# Rattus norvegicus Caspase 4 (Casp4)

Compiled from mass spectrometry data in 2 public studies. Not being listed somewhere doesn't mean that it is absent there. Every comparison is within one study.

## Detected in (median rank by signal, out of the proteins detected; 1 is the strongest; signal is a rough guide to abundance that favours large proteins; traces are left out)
NR8383 cells  rank 3800 of 6000 (1 study)

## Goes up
rat alveolar macrophage NR8383 cells; iE-DAP (24 h) vs untreated: 1.6-fold (n=4)

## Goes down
primary cells from DMBA-induced mammary tumours of female Wistar rats, expanded in culture; 3D spheroid culture vs 2D monolayer culture: quantified only in 2D monolayer (n=5)